## RPL19A – Large ribosomal subunit protein eL19A in Saccharomyces cerevisiae

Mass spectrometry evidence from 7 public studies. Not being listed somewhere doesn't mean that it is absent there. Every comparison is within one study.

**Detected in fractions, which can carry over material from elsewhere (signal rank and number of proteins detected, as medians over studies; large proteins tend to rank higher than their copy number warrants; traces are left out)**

cultured cells, ER membranes, Rtn1 immunoisolation; #2 of 2300 (1 study)
cultured cells, carbonate-washed membranes; #6 of 2900 (1 study)
cultured cells, ER membranes, Elo3 immunoisolation; #6 of 2100 (1 study)
cultured cells, crude membranes; #25 of 3500 (1 study)
cultured cells, chromatin; #73 of 4000 (1 study)
cultured cells, mitochondria; #360 of 3500 (2 studies, 140 to 580)

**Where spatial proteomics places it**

ribosome; yeast cells

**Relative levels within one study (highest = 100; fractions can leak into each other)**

fractions of cultured cells: carbonate-washed membranes 100, crude membranes 59, whole 26, ER membranes, Rtn1 immunoisolation 12

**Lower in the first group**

nitrogen limitation (C/N 50) vs carbon limitation, in Saccharomyces cerevisiae chemostat cultures at dilution rate 0.2 per hour: 1.4× (n=2)

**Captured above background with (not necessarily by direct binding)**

Prp43-TAP pull-down vs untagged control pull-down, in TAP pull-downs from Saccharomyces cerevisiae BY4741 cells grown in YPD: 5.2× (n=4)

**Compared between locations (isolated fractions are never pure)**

Elo3-isolated ER membranes vs whole cell lysate, in Saccharomyces cerevisiae cells expressing Elo3 bait grown in SCD complete medium: 7.9× higher (n=3)
Rtn1-isolated ER membranes vs whole cell lysate, in Saccharomyces cerevisiae cells expressing Rtn1 bait grown in SCD complete medium: 13× higher (n=3)